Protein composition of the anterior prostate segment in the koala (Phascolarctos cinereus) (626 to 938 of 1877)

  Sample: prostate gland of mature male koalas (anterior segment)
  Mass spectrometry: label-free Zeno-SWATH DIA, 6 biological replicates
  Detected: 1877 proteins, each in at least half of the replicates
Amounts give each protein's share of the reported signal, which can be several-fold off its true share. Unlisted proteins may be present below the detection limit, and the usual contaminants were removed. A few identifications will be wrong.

  TMED4 (Transmembrane emp24 domain-containing protein 4 isoform X1)  0.022%
  PPP2CA (Serine/threonine-protein phosphatase)  0.022%
  ARPC1A (Actin-related protein 2/3 complex subunit)  0.021%
  SND1 (Staphylococcal nuclease domain-containing protein)  0.021%
  RAB2A (Ras-related protein Rab-2A)  0.021%
  AK2 (Adenylate kinase 2, mitochondrial)  0.021%
  CDS2 (Phosphatidate cytidylyltransferase)  0.021%
  MYO1B (Unconventional myosin-Ib isoform X2)  0.021%, detected in 5 of 6
  RAB7A (Ras-related protein Rab-7a)  0.021%
  TMED7 (Transmembrane emp24 domain-containing protein 7)  0.021%
  PGD (6-phosphogluconate dehydrogenase, decarboxylating)  0.021%
  CDH1 (Cadherin-1)  0.021%
  VPS13C (vacuolar protein sorting-associated protein 13C)  0.021%
  SERPINH1 (Serpin H1)  0.021%
  ERP29 (Endoplasmic reticulum resident protein 29)  0.021%
  RPL30 (Large ribosomal subunit protein eL30)  0.021%
  FH (Fumarate hydratase, mitochondrial)  0.021%
  RPS27L (40S ribosomal protein S27)  0.021%
  HADHB (Trifunctional enzyme subunit beta, mitochondrial)  0.021%
  GDI1 (Rab GDP dissociation inhibitor)  0.021%
  PRKG1 (cGMP-dependent protein kinase)  0.021%
  RPL35A (Large ribosomal subunit protein eL33)  0.021%
  PPP1R12A (Protein phosphatase 1 regulatory subunit)  0.021%
  PPA1 (Inorganic pyrophosphatase)  0.021%
  ELAVL1 (ELAV-like protein)  0.021%
  SRSF1 (Serine/arginine-rich splicing factor 1)  0.021%
  ILF3 (Interleukin enhancer-binding factor 3 isoform X3)  0.021%
  RCN1 (Reticulocalbin-1)  0.021%
  PSMA6 (Proteasome subunit alpha type)  0.021%
  CRABP1 (Cellular retinoic acid-binding protein 1)  0.021%, detected in 5 of 6
  CCT6A (T-complex protein 1 subunit zeta)  0.021%
  RAB1B (Ras-related protein Rab-1B)  0.021%
  NDUFA9 (NADH dehydrogenase [ubiquinone] 1 alpha subcomplex subunit 9, mitochondrial)  0.02%
  SDHA (Succinate dehydrogenase [ubiquinone] flavoprotein subunit, mitochondrial)  0.02%
  CAVIN2 (Serum deprivation-response protein)  0.02%
  HPX (Hemopexin)  0.02%
  RUVBL2 (RuvB-like helicase)  0.02%
  PSME2 (Proteasome activator complex subunit 2)  0.02%
  SAE1 (SUMO-activating enzyme subunit 1)  0.02%
  ACTR1A (Alpha-centractin)  0.02%
  OXCT1 (Succinyl-CoA:3-ketoacid-coenzyme A transferase)  0.02%
  PGM2 (Phosphoglucomutase-2)  0.02%
  CAP1 (Adenylyl cyclase-associated protein)  0.02%
  COTL1 (Coactosin-like protein isoform X1)  0.02%
  ALYREF (THO complex subunit 4)  0.02%
  CCT2 (T-complex protein 1 subunit beta)  0.02%
  TMPO (thymopoietin)  0.02%
  LRPAP1 (Alpha-2-macroglobulin receptor-associated protein)  0.02%
  SORBS2 (Sorbin and SH3 domain-containing protein 2 isoform X11)  0.02%
  AOC3 (Amine oxidase)  0.02%
  HEXA (Beta-hexosaminidase)  0.02%
  NDUFA13 (NADH dehydrogenase [ubiquinone] 1 alpha subcomplex subunit 13)  0.02%
  AGRN (Agrin)  0.02%
  GNA11 (Guanine nucleotide-binding protein subunit alpha)  0.02%
  CCT4 (T-complex protein 1 subunit delta)  0.02%
  ARCN1 (Coatomer subunit delta)  0.02%
  ALDH1L1 (10-formyltetrahydrofolate dehydrogenase)  0.02%
  CTH (Cystathionine gamma-lyase)  0.02%
  CCT7 (T-complex protein 1 subunit eta)  0.02%
  EMILIN1 (EMILIN-1)  0.019%
  LRRC59 (Leucine-rich repeat-containing protein 59)  0.019%
  PCBD1 (Pterin-4-alpha-carbinolamine dehydratase)  0.019%
  CRYL1 (L-gulonate 3-dehydrogenase)  0.019%
  CPNE1 (copine-1)  0.019%
  PSIP1 (PC4 and SFRS1-interacting protein)  0.019%
  ATP5J (ATP synthase-coupling factor 6, mitochondrial)  0.019%
  HNRNPL (heterogeneous nuclear ribonucleoprotein L)  0.019%
  NANS (Sialic acid synthase)  0.019%
  LRP1 (Prolow-density lipoprotein receptor-related protein 1)  0.019%
  FAU (Ubiquitin-like protein fubi and ribosomal protein S30)  0.019%
  RPS29 (Small ribosomal subunit protein uS14)  0.019%
  PRPH (Peripherin)  0.019%
  XRCC5 (X-ray repair cross-complementing protein 5)  0.019%, detected in 5 of 6
  SUCLG1 (Succinate--CoA ligase)  0.019%
  PSMB7 (Proteasome subunit beta)  0.019%
  NARS (Asparagine--tRNA ligase, cytoplasmic)  0.019%
  RPL19 (Ribosomal protein L19)  0.019%
  ARHGAP1 (Rho GTPase-activating protein 1 isoform X1)  0.019%
  HSPA12A (Heat shock 70 kDa protein 12A isoform X1)  0.019%
  PSMC1 (26S protease regulatory subunit 4)  0.019%
  FAM129B (Niban-like protein 1)  0.019%
  SH3GL2 (endophilin-A1)  0.019%
  EIF4H (Eukaryotic translation initiation factor 4H)  0.019%
  SLC12A2 (Solute carrier family 12 member 2 isoform X1)  0.019%
  PLG (Plasminogen)  0.019%
  LOC110218401 (Sepiapterin reductase)  0.019%
  LOC110214211 (Ly-6/neurotoxin-like protein 1)  0.018%
  EDF1 (Endothelial differentiation-related factor 1)  0.018%
  LOC110219733 (Vesicle-trafficking protein SEC22b)  0.018%
  LMAN2L (VIP36-like protein isoform X2)  0.018%
  CACYBP (Calcyclin-binding protein)  0.018%, detected in 5 of 6
  SNRPA (U1 small nuclear ribonucleoprotein A)  0.018%
  ANPEP (Aminopeptidase)  0.018%
  LAMC1 (Laminin subunit gamma-1)  0.018%
  COPZ1 (Coatomer subunit zeta)  0.018%
  RNPEP (Aminopeptidase B isoform X1)  0.018%
  DLST (Dihydrolipoyllysine-residue succinyltransferase component of 2-oxoglutarate dehydrogenase complex, mitochondrial)  0.018%
  HMGB2 (High mobility group protein B2)  0.018%
  SEC31A (Protein transport protein Sec31A)  0.018%
  DDT (D-dopachrome decarboxylase)  0.018%
  LOC110221987 (Sulfotransferase)  0.018%
  PMM2 (Phosphomannomutase)  0.018%, detected in 5 of 6
  EIF3B (Eukaryotic translation initiation factor 3 subunit B)  0.018%
  ATP6V0A1 (V-type proton ATPase subunit a)  0.018%
  ACIN1 (Apoptotic chromatin condensation inducer in the nucleus isoform X2)  0.018%
  DTD2 (D-aminoacyl-tRNA deacylase)  0.018%
  COPB1 (Coatomer subunit beta)  0.018%
  EML1 (echinoderm microtubule-associated protein-like 1)  0.018%
  PSPC1 (Paraspeckle component 1)  0.018%
  REEP5 (Receptor expression-enhancing protein)  0.018%
  SCIN (Scinderin)  0.018%
  NONO (Non-POU domain-containing octamer-binding protein)  0.018%
  RPL9 (Large ribosomal subunit protein uL6)  0.018%
  CSTB (Cystatin-B)  0.018%
  CTNND1 (Catenin delta-1 isoform X5)  0.018%
  HSPA4 (Heat shock 70 kDa protein 4)  0.018%
  BLVRB (Flavin reductase (NADPH))  0.018%
  VCAN (Versican core protein)  0.018%
  PRKAG1 (5'-AMP-activated protein kinase subunit gamma-1)  0.017%
  CDC37 (Hsp90 co-chaperone Cdc37)  0.017%
  LOC110223863 (aldehyde dehydrogenase (NAD(+)))  0.017%
  LOC110210438 (Carboxylic ester hydrolase)  0.017%, detected in 5 of 6
  HMGB3 (High mobility group protein B3)  0.017%
  BANF1 (Barrier-to-autointegration factor)  0.017%, detected in 5 of 6
  EIF3D (Eukaryotic translation initiation factor 3 subunit D)  0.017%
  C9 (Complement component C9)  0.017%
  LIMA1 (LIM domain and actin-binding protein 1)  0.017%
  GSPT1 (Eukaryotic peptide chain release factor GTP-binding subunit ERF3A isoform X1)  0.017%
  EIF3H (Eukaryotic translation initiation factor 3 subunit H)  0.017%
  PRKCB (Protein kinase C)  0.017%
  STARD10 (PCTP-like protein)  0.017%
  VPS4A (vesicle-fusing ATPase)  0.017%
  FKBP4 (peptidylprolyl isomerase)  0.017%
  RPS5 (Small ribosomal subunit protein uS7)  0.017%
  DTNA (Dystrobrevin alpha isoform X1)  0.017%
  ALCAM (CD166 antigen)  0.017%
  JUP (Junction plakoglobin)  0.017%
  GALK1 (galactokinase)  0.017%
  LOC110221876 (Eukaryotic translation initiation factor 3 subunit C)  0.017%
  NAP1L1 (Nucleosome assembly protein 1-like 1 isoform X1)  0.017%
  MTHFD1 (C-1-tetrahydrofolate synthase, cytoplasmic)  0.017%
  RAB6A (Ras-related protein Rab-6A isoform X3)  0.017%
  AARS (Alanine--tRNA ligase)  0.017%
  FKBP2 (peptidylprolyl isomerase)  0.017%
  NSF (Vesicle-fusing ATPase)  0.017%
  AP1B1 (AP complex subunit beta)  0.017%
  ACO1 (Cytoplasmic aconitate hydratase)  0.017%
  STRN3 (Striatin-3 isoform X1)  0.017%, detected in 5 of 6
  LOC110197677 (Complement factor H-like isoform X1)  0.017%
  CORO1C (Coronin)  0.017%
  YWHAH (14-3-3 protein eta)  0.017%
  LOC110213569 (glutathione transferase)  0.017%, detected in 5 of 6
  CMPK1 (UMP-CMP kinase)  0.017%
  SCRN1 (Secernin-1)  0.017%
  MAPK1 (Mitogen-activated protein kinase)  0.017%
  PSMB4 (Proteasome subunit beta)  0.017%
  HPRT1 (Hypoxanthine-guanine phosphoribosyltransferase)  0.017%
  DYNC1I2 (Cytoplasmic dynein 1 intermediate chain 2)  0.017%
  SNRPD2 (Small nuclear ribonucleoprotein Sm D2)  0.017%
  PSMD5 (26S proteasome non-ATPase regulatory subunit 5)  0.017%
  LOC110200089 (Core histone macro-H2A)  0.017%
  PCCA (Propionyl-CoA carboxylase alpha chain, mitochondrial)  0.017%
  F2 (Prothrombin)  0.017%
  OAT (Ornithine aminotransferase)  0.016%
  SYNCRIP (Heterogeneous nuclear ribonucleoprotein Q isoform X4)  0.016%
  CFB (Complement factor B)  0.016%
  ETFA (Electron transfer flavoprotein subunit alpha)  0.016%
  RPN2 (Dolichyl-diphosphooligosaccharide--protein glycosyltransferase subunit 2)  0.016%
  PRKAR2A (cAMP-dependent protein kinase type II-alpha regulatory subunit)  0.016%
  COPG1 (Coatomer subunit gamma)  0.016%
  LANCL1 (Glutathione S-transferase LANCL1)  0.016%
  ADAM10 (Disintegrin and metalloproteinase domain-containing protein 10)  0.016%
  RPL28 (Large ribosomal subunit protein eL28)  0.016%
  CD9 (Tetraspanin)  0.016%
  LOC110194680 (Large ribosomal subunit protein eL42)  0.016%
  OPLAH (5-oxoprolinase)  0.016%
  BCAM (Basal cell adhesion molecule)  0.016%
  PEPD (Xaa-Pro dipeptidase)  0.016%
  LOC110214875 (ES1 protein homolog, mitochondrial-like)  0.016%
  FIS1 (Mitochondrial fission 1 protein)  0.016%
  MVP (Major vault protein)  0.016%
  KIAA1324 (UPF0577 protein KIAA1324 homolog isoform X2)  0.016%
  BZW1 (Basic leucine zipper and W2 domain-containing protein 1 isoform X1)  0.016%
  TSN (Translin)  0.016%
  DEK (Protein DEK)  0.016%
  SMC1A (Structural maintenance of chromosomes protein)  0.016%
  SNRPD3 (Small nuclear ribonucleoprotein Sm D3)  0.016%
  SKP1 (S-phase kinase-associated protein 1)  0.016%
  MGST3 (Microsomal glutathione S-transferase 3)  0.016%
  ANXA3 (Annexin)  0.016%
  LOC110213139 (Cytochrome c)  0.016%
  LOC110196119 (Cytochrome c oxidase subunit 6C)  0.016%
  HNRNPDL (Heterogeneous nuclear ribonucleoprotein D-like isoform X2)  0.016%
  ASPN (Asporin)  0.015%
  NDUFS3 (NADH dehydrogenase [ubiquinone] iron-sulfur protein 3, mitochondrial)  0.015%
  ITGB4 (Integrin beta)  0.015%
  EIF4B (Eukaryotic translation initiation factor 4B isoform X2)  0.015%
  PRKAR1B (cAMP-dependent protein kinase type I-beta regulatory subunit isoform X1)  0.015%
  RAD23B (UV excision repair protein RAD23)  0.015%
  PREP (Prolyl endopeptidase)  0.015%
  C4A (Complement C4-A)  0.015%
  DCTN1 (Dynactin subunit 1)  0.015%
  AP2M1 (AP-2 complex subunit mu)  0.015%
  EIF3E (Eukaryotic translation initiation factor 3 subunit E)  0.015%
  FBL (rRNA 2'-O-methyltransferase fibrillarin)  0.015%
  CSE1L (Exportin-2)  0.015%
  CHMP4B (Charged multivesicular body protein 4b)  0.015%
  SRI (Sorcin isoform X1)  0.015%
  SH3GLB2 (Endophilin-B2)  0.015%
  ELOB (Elongin-B)  0.015%
  SNX1 (Sorting nexin-1)  0.015%
  GSS (Glutathione synthetase)  0.015%
  RNH1 (Ribonuclease inhibitor)  0.015%
  HNRNPC (Heterogeneous nuclear ribonucleoproteins C1/C2 isoform X4)  0.015%
  ARF6 (ADP-ribosylation factor 6)  0.015%
  ATP6V0D1 (V-type proton ATPase subunit)  0.015%
  PSMA2 (Proteasome subunit alpha type)  0.015%
  SERPING1 (Plasma protease C1 inhibitor)  0.015%
  GOT1 (Aspartate aminotransferase)  0.015%
  SSR1 (Translocon-associated protein subunit alpha)  0.015%
  DHX9 (RNA helicase)  0.015%
  CHD4 (DNA helicase)  0.015%, detected in 5 of 6
  LOC110202976 (Interferon-induced transmembrane protein 2-like isoform X2)  0.015%, detected in 3 of 6
  PURA (transcriptional activator protein Pur-alpha)  0.015%
  EIF2S3 (protein-synthesizing GTPase)  0.015%
  PSMB1 (Proteasome subunit beta)  0.015%
  ERGIC1 (Endoplasmic reticulum-Golgi intermediate compartment protein)  0.015%
  GLUD1 (Glutamate dehydrogenase 1, mitochondrial)  0.015%
  RNPS1 (RNA-binding protein with serine-rich domain 1)  0.015%
  ISOC2 (isochorismatase domain-containing protein 2)  0.015%
  NACA (Nascent polypeptide-associated complex subunit alpha)  0.015%
  RDH11 (Retinol dehydrogenase 11)  0.014%
  STOML2 (Stomatin-like protein 2, mitochondrial)  0.014%
  AK3 (GTP:AMP phosphotransferase AK3, mitochondrial)  0.014%
  DBI (Acyl-CoA-binding protein isoform X1)  0.014%
  SUPT16H (FACT complex subunit)  0.014%, detected in 5 of 6
  PRKRA (Interferon-inducible double-stranded RNA-dependent protein kinase activator A isoform X2)  0.014%
  ZYX (Zyxin)  0.014%
  TMED2 (Transmembrane emp24 domain-containing protein 2 isoform X2)  0.014%
  LOC110222708 (Small ribosomal subunit protein uS12)  0.014%
  RPS21 (40S ribosomal protein S21)  0.014%
  PAFAH1B1 (Platelet-activating factor acetylhydrolase IB subunit alpha)  0.014%
  DDX1 (ATP-dependent RNA helicase DDX1)  0.014%
  PLD3 (5'-3' exonuclease PLD3)  0.014%
  ERP44 (Endoplasmic reticulum resident protein 44)  0.014%
  RPL32 (60S ribosomal protein L32)  0.014%
  TAGLN2 (Transgelin)  0.014%
  GPX4 (Glutathione peroxidase)  0.014%
  SMARCC2 (SWI/SNF complex subunit SMARCC2 isoform X4)  0.014%
  CAPG (Macrophage-capping protein)  0.014%
  KYAT1 (Kynurenine--oxoglutarate transaminase 1)  0.014%
  NEK7 (NEK6-subfamily protein kinase)  0.014%, detected in 5 of 6
  PAICS (Multifunctional protein ADE2)  0.014%
  GPHN (Gephyrin isoform X1)  0.014%, detected in 5 of 6
  LOC110192833 (SPARC)  0.014%, detected in 5 of 6
  PSMB5 (Proteasome subunit beta)  0.014%
  RAB11B (Ras-related protein Rab-11B isoform X2)  0.014%
  CSAD (Cysteine sulfinic acid decarboxylase isoform X1)  0.014%
  QDPR (Dihydropteridine reductase isoform X2)  0.014%
  HNRNPA0 (heterogeneous nuclear ribonucleoprotein A0)  0.014%
  ECHDC2 (Enoyl-CoA hydratase domain-containing protein 2, mitochondrial)  0.014%
  MYOF (myoferlin)  0.014%
  RAB25 (Ras-related protein Rab-25)  0.014%
  EFEMP2 (EGF-containing fibulin-like extracellular matrix protein 2 isoform X2)  0.014%
  SEC61A1 (Protein transport protein Sec61 subunit alpha isoform 1)  0.014%
  CPSF7 (cleavage and polyadenylation specificity factor subunit 7)  0.014%
  MYH14 (Myosin-14)  0.014%
  AK1 (Adenylate kinase isoenzyme 1)  0.014%
  DDAH1 (N(G),N(G)-dimethylarginine dimethylaminohydrolase 1)  0.014%
  TMA7 (Translation machinery-associated protein 7)  0.014%
  SRSF3 (Serine/arginine-rich splicing factor 3)  0.014%
  NUCKS1 (Nuclear ubiquitous casein and cyclin-dependent kinase substrate 1)  0.014%
  AP2B1 (AP complex subunit beta)  0.014%
  CPOX (coproporphyrinogen oxidase)  0.014%
  NIPSNAP3A (Protein NipSnap homolog 3A isoform X1)  0.014%
  HDLBP (Vigilin)  0.014%
  NES (Nestin isoform X1)  0.013%
  LAMB1 (Laminin subunit beta-1)  0.013%
  ATP5D (ATP synthase F1 subunit delta)  0.013%
  OSTC (Oligosaccharyltransferase complex subunit)  0.013%
  LRPPRC (Leucine-rich PPR motif-containing protein, mitochondrial isoform X2)  0.013%
  PGM3 (Phosphoacetylglucosamine mutase)  0.013%
  FLNB (Filamin-B isoform X5)  0.013%
  ATP2B1 (Calcium-transporting ATPase)  0.013%
  HSD17B10 (3-hydroxyacyl-CoA dehydrogenase type-2 isoform X2)  0.013%
  EFEMP1 (EGF-containing fibulin-like extracellular matrix protein 1 isoform X2)  0.013%
  PNCK (calcium/calmodulin-dependent protein kinase type 1B)  0.013%
  LASP1 (LIM and SH3 domain protein 1)  0.013%
  PRMT1 (type I protein arginine methyltransferase)  0.013%
  DYNC1LI2 (Dynein light intermediate chain)  0.013%
  TSTA3 (GDP-L-fucose synthase)  0.013%
  PRPF19 (Pre-mRNA-processing factor 19)  0.013%
  AP2A2 (AP-2 complex subunit alpha)  0.013%
  RPL38 (Large ribosomal subunit protein eL38)  0.013%
  CDV3 (Protein CDV3 homolog isoform X3)  0.013%
  NUCB2 (Nucleobindin-2)  0.013%
  SMPDL3A (Acid sphingomyelinase-like phosphodiesterase)  0.013%, detected in 5 of 6
  ASPH (Aspartyl/asparaginyl beta-hydroxylase isoform X2)  0.013%
  DLAT (Acetyltransferase component of pyruvate dehydrogenase complex)  0.013%
  TXNDC5 (protein disulfide-isomerase)  0.013%
  LOC110197543 (Inter-alpha-trypsin inhibitor heavy chain H4-like)  0.013%
  UFL1 (E3 UFM1-protein ligase 1)  0.013%
  IPO5 (Importin-5 isoform X1)  0.013%
  PPP3CA (Serine/threonine-protein phosphatase)  0.013%, detected in 5 of 6
  LOC110204186 (Ubiquitin-conjugating enzyme E2 Z)  0.013%
  DERA (deoxyribose-phosphate aldolase)  0.013%, detected in 5 of 6
  HDAC1 (Histone deacetylase)  0.013%
  LOC110216465 (Phosphoglycerate kinase)  0.013%
  CUNH14orf166 (RNA transcription, translation and transport factor protein)  0.013%
  LOC110213619 (Uncharacterized protein LOC110213619 isoform X2)  0.013%
  SNRPD1 (Small nuclear ribonucleoprotein Sm D1)  0.013%
  PAWR (PRKC apoptosis WT1 regulator protein)  0.013%
  VAMP3 (Vesicle-associated membrane protein 3)  0.013%